# SAOUHSC_00710 (N-acetylglucosamine-6-phosphate deacetylase), Staphylococcus aureus [Q2G2U0]

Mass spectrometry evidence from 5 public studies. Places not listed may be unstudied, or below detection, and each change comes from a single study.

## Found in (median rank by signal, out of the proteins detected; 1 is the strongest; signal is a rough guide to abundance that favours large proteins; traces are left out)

- cultured cells: #570 of 1500 (5 studies, 150 to 770)

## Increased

- ciprofloxacin-resistant Staphylococcus aureus (strain NCTC 8325 background) vs ciprofloxacin-sensitive Staphylococcus aureus (strain NCTC 8325 background); ciprofloxacin-resistant vs ciprofloxacin-sensitive strain, both in TSB medium: 7.3x (n=3)
- Staphylococcus aureus NCTC 8325 cultures in stationary growth phase; 3.13 µM I16 vs DMSO, stationary phase: 1.7x (n=3)